HFM1 – Probable ATP-dependent DNA helicase HFM1, Homo sapiens

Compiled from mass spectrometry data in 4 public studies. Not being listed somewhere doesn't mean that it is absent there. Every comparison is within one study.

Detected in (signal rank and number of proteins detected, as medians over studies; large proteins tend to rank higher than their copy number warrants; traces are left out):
- heart left ventricle — no. 1300 of 2500 (1 study)
- hCMEC/D3 cells — no. 1600 of 3200 (1 study)
- low-grade serous ovarian carcinoma cell lines — no. 3200 of 5500 (1 study)
- SW620 cells — no. 4100 of 7900 (1 study)
- SW480 cells — no. 4300 of 7900 (1 study)